# Macaca fascicularis brain cDNA clone: QbsB-10529, similar to human quinoid dihydropteridine reductase (QDPR), mRNA, RefSeq: NM_000320.1 (QDPR) in Macaca fascicularis [I7GH16]

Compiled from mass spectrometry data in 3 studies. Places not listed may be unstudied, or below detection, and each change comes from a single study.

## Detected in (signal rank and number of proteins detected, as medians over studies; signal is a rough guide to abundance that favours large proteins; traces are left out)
liver: rank 120 of 4300 (1 study)
cerebral cortex: rank 140 of 5300 (1 study)
spinal cord: rank 140 of 5200 (1 study)

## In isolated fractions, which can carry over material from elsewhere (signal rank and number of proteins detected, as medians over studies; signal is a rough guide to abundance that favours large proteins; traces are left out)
cerebral cortex, synaptosomes: rank 150 of 7900 (1 study)